== Bos taurus Rab GDP dissociation inhibitor beta (GDI2) ==

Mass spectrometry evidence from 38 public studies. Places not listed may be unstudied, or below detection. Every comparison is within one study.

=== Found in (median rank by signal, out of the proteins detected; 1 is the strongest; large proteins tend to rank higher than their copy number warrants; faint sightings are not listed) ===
- submandibular gland; no. 39 of 3100 (1 study)
- granulosa cells; no. 54 of 4100 (1 study)
- rumen epithelium; no. 86 of 3000 (1 study)
- arcuate nucleus; no. 120 of 4300 (1 study)
- kidney; no. 130 of 5200 (1 study)
- corpus luteum; no. 94 of 1700 (1 study)
- cerebral cortex; no. 110 of 1200 (1 study)
- anterior pituitary; no. 200 of 3800 (1 study)
- testis; no. 260 of 4400 (1 study)
- endometrial epithelial cells; no. 200 of 1700 (1 study)
- MDBK cells; no. 270 of 3100 (1 study)
- oocytes; no. 130 of 700 (2 studies, 71 to 180)
- milk somatic cells; no. 200 of 1500 (1 study)
- MDBK cells (Bos taurus with Caprine alphaherpesvirus 1); no. 300 of 3100 (1 study)
- milk (Bos mutus with Bos taurus); no. 120 of 410 (1 study)
- kefir (microbial community with Bos taurus); no. 140 of 390 (1 study)
- skeletal muscle; no. 220 of 940 (1 study)
- milk; no. 150 of 410 (2 studies, 140 to 160)
- vitreous humor; no. 270 of 1200 (1 study)
- cottage cheese (microbial community with Bos taurus); no. 240 of 700 (1 study)
- embryo; no. 390 of 1700 (1 study)
- blood serum; no. 190 of 400 (1 study)
- longissimus thoracis muscle; no. 250 of 600 (1 study)
- yogurt (microbial community with Bos taurus); no. 260 of 580 (1 study)
- cumulus cells; no. 560 of 2100 (1 study)
- rumen wall; no. 300 of 560 (1 study)
- sour cream (microbial community with Bos taurus); no. 260 of 400 (1 study)
- blastocyst; no. 660 of 2200 (2 studies, 190 to 1100)
- liver; no. 420 of 720 (1 study)
- myoblasts; no. 1200 of 4800 (1 study)
- Brie cheese (microbial community with Bos taurus); no. 650 of 1400 (1 study)
- 4-6 cell embryo; no. 790 of 1600 (1 study)
- sperm; no. 1000 of 2100 (2 studies, 590 to 1400)
- 8-12 cell embryo; no. 910 of 1600 (1 study)

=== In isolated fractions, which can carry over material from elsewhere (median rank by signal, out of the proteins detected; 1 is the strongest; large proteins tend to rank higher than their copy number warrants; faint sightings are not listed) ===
- lens cortex, soluble fraction; no. 52 of 710 (1 study)
- uterine fluid, extracellular vesicles; no. 82 of 1600 (2 studies, 69 to 95)
- seminal plasma, extracellular vesicles; no. 95 of 1800 (1 study)
- lens cortex, insoluble fraction; no. 85 of 1200 (1 study)
- BL20 cells, extracellular vesicles (Bos taurus with Theileria annulata); no. 76 of 810 (1 study)
- milk, extracellular vesicles; no. 64 of 500 (2 studies, 38 to 89)
- infant formula, extracellular vesicles; no. 120 of 480 (1 study)
- rod outer segments, membranes; no. 380 of 2900 (1 study)
- fetal bovine serum, small extracellular vesicles; no. 230 of 800 (1 study)

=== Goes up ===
- blastocyst vs 8-12 cell stage, in pools of 4 in vivo-developed embryos from Holstein donor cows: 2.6-fold (n=4)
- heat inactivation after EV depletion vs no heat inactivation, in small extracellular vesicles isolated by ultracentrifugation from foetal bovine serum: 3.3-fold (n=3)
- heat inactivation after EV depletion vs heat inactivation before EV depletion, in small extracellular vesicles isolated by ultracentrifugation from foetal bovine serum: 2.1-fold (n=3)
- 5 days of high-intensity feed restriction vs before restriction, in skimmed milk of mid-lactation Holstein cows: 1.9-fold (n=8)

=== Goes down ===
- injury plus cytokines vs untreated, in culture medium of knee articular cartilage explants from 1-2-week-old calves: 1.8-fold (n=3)